**RING zinc finger protein, putative (PF3D7_1405700), Plasmodium falciparum**

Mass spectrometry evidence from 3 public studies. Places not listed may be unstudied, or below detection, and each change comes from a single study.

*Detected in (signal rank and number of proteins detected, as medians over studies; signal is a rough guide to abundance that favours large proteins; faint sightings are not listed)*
* cultured cells [no. 1200 of 4200 (1 study)]
* stage V gametocytes [no. 1300 of 2300 (1 study)]
* gametocytes [no. 2800 of 4300 (1 study)]

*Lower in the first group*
* Plasmodium falciparum gametocytes in cultured human red blood cells | GD1 knockout vs wild type, day 3 | 1.9× (n=5)
* Plasmodium falciparum gametocytes in cultured human red blood cells | GD1 knockout vs wild type, day 5 | 3.6× (n=5)

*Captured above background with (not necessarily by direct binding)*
* anti-FLAG pull-downs from stage V gametocytes of Plasmodium falciparum NF54/iGP2 | Pfs230-FLAG pull-down vs wild-type (untagged) pull-down | 2.9× (n=3)